**Mus musculus Nat10 RNA cytidine acetyltransferase (entries 1 to 157 of 314)**

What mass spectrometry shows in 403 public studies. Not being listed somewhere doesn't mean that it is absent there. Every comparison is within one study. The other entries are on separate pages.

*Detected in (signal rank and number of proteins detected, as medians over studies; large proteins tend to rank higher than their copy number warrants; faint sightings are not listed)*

* cardiac outflow tract [#62 of 6200 (1 study)]
* N9 microglia [#250 of 6300 (1 study)]
* MH22a cells [#340 of 6300 (1 study)]
* Hepa 1-6 cells [#370 of 7800 (1 study)]
* ML-1 cells [#380 of 7000 (1 study)]
* lymph node T cells [#380 of 7000 (1 study)]
* NSC-34 cells [#410 of 6300 (1 study)]
* LLC cells [#440 of 5500 (1 study)]
* gastruloids [#440 of 5000 (1 study)]
* activated CD4+ T cells [#430 of 4600 (2 studies, 390 to 460)]
* embryo head [#550 of 7400 (1 study)]
* embryo [#510 of 5700 (1 study)]
* B16-F10 cells [#600 of 7400 (1 study)]
* activated B cells [#620 of 7800 (2 studies, 470 to 780)]
* blood progenitor cells [#640 of 8300 (1 study)]
* colon epithelium (Mus musculus with Citrobacter rodentium) [#570 of 6300 (1 study)]
* Th2 cells [#630 of 7200 (2 studies, 450 to 820)]
* spermatocytes [#640 of 7000 (1 study)]
* Th17 cells [#520 of 4600 (2 studies, 350 to 680)]
* pluripotent stem cells [#650 of 7000 (1 study)]
* muscle satellite cells [#400 of 2700 (1 study)]
* preCFU-E bone marrow progenitors [#520 of 4400 (1 study)]
* retinal progenitor cells [#540 of 4700 (1 study)]
* spermatogonia [#680 of 5900 (2 studies, 670 to 700)]
* cytotoxic T cells [#720 of 6600 (5 studies, 660 to 1000)]
* Y1 cells [#530 of 3400 (1 study)]
* immortalized macrophages [#640 of 4900 (1 study)]
* Neuro-2a cells [#770 of 6900 (3 studies, 540 to 1100)]
* head [#710 of 5800 (1 study)]
* anterior presomitic mesoderm [#840 of 7500 (1 study)]
* fibroblasts [#790 of 6400 (2 studies, 720 to 860)]
* somites [#870 of 7500 (1 study)]
* naive CD4+ T cells [#630 of 3800 (3 studies, 500 to 970)]
* Ba/F3 cells [#720 of 4900 (3 studies, 670 to 820)]
* BMA3.1A7 cells [#770 of 5500 (1 study)]
* RAW264.7 cells [#750 of 5100 (4 studies, 460 to 890)]
* B16 cells [#810 of 5600 (1 study)]
* B cells [#840 of 6000 (3 studies, 680 to 1200)]
* immortalized bone marrow-derived macrophages [#780 of 5100 (3 studies, 670 to 920)]
* J774A.1 cells [#840 of 5900 (1 study)]
* posterior presomitic mesoderm [#940 of 7400 (1 study)]
* preMegE bone marrow progenitors [#730 of 4200 (1 study)]
* CD8+ T cells [#910 of 6500 (14 studies, middle half 790 to 1100)]
* T-cell blasts [#720 of 4100 (1 study)]
* embryonic stem cells [#790 of 4900 (26 studies, middle half 500 to 1100)]
* IMG microglial cells [#1000 of 7700 (2 studies, 780 to 1200)]
* E0771 cells [#900 of 6000 (1 study)]
* cortical GFP-negative cells [#820 of 4700 (1 study)]
* BV-2 cells [#970 of 6200 (3 studies, 840 to 1900)]
* naive CD8+ T cells [#850 of 4700 (2 studies, 760 to 950)]
* CLU177 cells [#820 of 4100 (1 study)]
* CGR8 cells [#990 of 6000 (1 study)]
* spleen B cells [#980 of 5900 (2 studies, 840 to 1100)]
* hepatoma cells [#1300 of 8600 (1 study)]
* LM3 cells [#1100 of 5800 (1 study)]
* KP-1 cells [#850 of 3600 (1 study)]
* Hoxb8-FL cells [#730 of 2600 (1 study)]
* cerebral microvessels [#680 of 2300 (1 study)]
* Pfa1 embryonic fibroblasts [#750 of 2800 (1 study)]
* blastocyst [#960 of 4300 (4 studies, 840 to 1700)]
* lineage-negative bone marrow cells [#930 of 4000 (1 study)]
* ovary [#1200 of 6900 (2 studies, 980 to 1500)]
* AML cells [#1200 of 5600 (1 study)]
* pre-B cells [#870 of 3100 (1 study)]
* pancreatic cancer organoids [#1100 of 5100 (1 study)]
* osteoclasts [#920 of 3400 (1 study)]
* T cells [#1200 of 6100 (3 studies, 620 to 1200)]
* mIMCD-3 cells [#1100 of 5100 (2 studies, 810 to 1400)]
* monocytic MDSCs [#690 of 1900 (1 study)]
* hematopoietic progenitor cells [#1300 of 6600 (1 study)]
* CD4+ T cells [#1400 of 6600 (8 studies, middle half 1100 to 1700)]
* MEF cells [#1200 of 5100 (1 study)]
* NIH-3T3 cells [#1200 of 4900 (7 studies, 950 to 2200)]
* cortical astrocytes [#1400 of 6500 (1 study)]
* primary myoblasts [#1200 of 5000 (2 studies, 580 to 1900)]
* lung fibroblasts [#1500 of 7100 (1 study)]
* activated splenocytes [#1300 of 5000 (1 study)]
* primary neurons [#1800 of 9200 (1 study)]
* bone marrow pro/pre-B cells [#1200 of 4200 (1 study)]
* MutuDC cells [#1600 of 6400 (1 study)]
* leukemia stem cells [#1500 of 6100 (2 studies, 740 to 2300)]
* cancer-associated fibroblasts [#1500 of 5500 (1 study)]
* CT26 cells [#940 of 2100 (1 study)]
* fetal liver HSPCs [#1300 of 3800 (1 study)]
* kidney medullary cells [#1300 of 4200 (1 study)]
* Hoxb8 progenitor cells [#1500 of 4800 (1 study)]
* colon epithelial cells [#1600 of 5800 (4 studies, 600 to 2000)]
* iKras PDAC cells [#1500 of 5100 (1 study)]
* Pfa1 cells [#1400 of 4100 (1 study)]
* RAW264.7 cells (Mus musculus with Streptococcus suis) [#1100 of 2800 (1 study)]
* glomerulus [#1800 of 7200 (2 studies, 1100 to 2600)]
* gastric epithelial cells [#1400 of 4400 (1 study)]
* LSK hematopoietic stem and progenitor cells [#840 of 1500 (1 study)]
* tenocytes [#1700 of 6200 (1 study)]
* AML12 cells [#1400 of 4100 (3 studies, 1100 to 1700)]
* induced regulatory T cells [#1400 of 3800 (1 study)]
* hepatocytes [#1600 of 4900 (4 studies, 1300 to 2200)]
* muscle stem cells [#1700 of 5900 (2 studies, 1500 to 2000)]
* intestinal organoids [#1500 of 4600 (3 studies, 790 to 1600)]
* MIN6 cells [#1700 of 5600 (2 studies, 1500 to 1900)]
* neocortex [#1600 of 5100 (1 study)]
* embryonic fibroblasts [#1600 of 4800 (24 studies, middle half 1300 to 2200)]
* small cell lung cancer cells [#1800 of 5700 (1 study)]
* lung adenocarcinoma cells [#1700 of 5500 (1 study)]
* thymus [#2100 of 7900 (2 studies, 1500 to 2700)]
* cortical neurons (Mus musculus with West Nile virus) [#1700 of 4800 (1 study)]
* spinal cord stem cell cultures [#1700 of 4900 (1 study)]
* blood myeloid cells [#1900 of 6000 (1 study)]
* lung tumor-derived cells [#1100 of 1800 (1 study)]
* inhibitory forebrain neurons [#1500 of 3800 (1 study)]
* macrophages [#1800 of 5500 (2 studies, 1500 to 2200)]
* RIL-175 cells [#1100 of 1900 (1 study)]
* spleen [#2200 of 7500 (9 studies, middle half 1800 to 2800)]
* spinal cord macrophages [#2300 of 8400 (1 study)]
* γδT17 cells [#2000 of 6100 (1 study)]
* mini-oocytes [#2000 of 6000 (1 study)]
* glomeruli [#2500 of 9700 (1 study)]
* spinal cord neural stem cells [#1900 of 5400 (1 study)]
* natural killer cells [#1700 of 4600 (2 studies, 1700 to 1800)]
* peritoneal mast cells [#1800 of 4700 (1 study)]
* bEnd.3 cells [#1900 of 5300 (2 studies, 1300 to 2500)]
* marginal zone B cells [#1900 of 4900 (1 study)]
* splenic marginal zone B cells [#1900 of 4900 (1 study)]
* neuroblastoma tumor [#2400 of 8200 (2 studies, 1400 to 3500)]
* bone marrow-derived macrophages [#2100 of 6100 (9 studies, middle half 1200 to 2800)]
* bone marrow monocytes [#1700 of 4100 (1 study)]
* C2C12 cells [#2200 of 6100 (2 studies, 2100 to 2200)]
* EpH4 cells [#1200 of 1800 (1 study)]
* intestinal epithelial cells [#2400 of 7300 (1 study)]
* C2C12 myotubes [#2100 of 5400 (2 studies, 2000 to 2200)]
* colon [#2600 of 8200 (4 studies, 400 to 3600)]
* cortical neurons [#2200 of 5800 (6 studies, 1500 to 3200)]
* peritoneal exudate cells [#2000 of 4700 (1 study)]
* microglia [#2400 of 6700 (4 studies, 700 to 4000)]
* KPK cells [#1800 of 3700 (1 study)]
* GT1-7 cells [#1900 of 4200 (1 study)]
* lung tumor [#2000 of 4400 (1 study)]
* bone marrow [#2600 of 7600 (2 studies, 2100 to 3100)]
* forebrain excitatory neurons [#2100 of 4700 (1 study)]
* bone marrow inflammatory monocytes [#2500 of 6700 (1 study)]
* intestinal crypts [#1900 of 3800 (2 studies, 1200 to 2600)]
* ileum [#2400 of 6100 (1 study)]
* preosteoclasts [#2400 of 5600 (1 study)]
* activated T cells [#1500 of 2300 (1 study)]
* back skin [#2000 of 3600 (1 study)]
* pancreatic islets [#2800 of 7200 (4 studies, 2500 to 3300)]
* diaphragm [#2600 of 6100 (1 study)]
* paw skin [#2800 of 6900 (2 studies, 2700 to 2800)]
* pancreas [#2800 of 7000 (3 studies, 1400 to 3200)]
* striatum [#2900 of 7000 (2 studies, 2300 to 3400)]
* jejunum [#2500 of 5400 (3 studies, 120 to 3400)]
* small intestine epithelium [#2300 of 4200 (2 studies, 1800 to 2700)]
* podocytes [#3000 of 7400 (1 study)]
* distal colon [#2700 of 6000 (1 study)]
* neural retina [#2800 of 6200 (2 studies, 2600 to 2900)]
* proximal colon [#2800 of 5900 (1 study)]
* round spermatids [#2800 of 6100 (2 studies, 2200 to 3400)]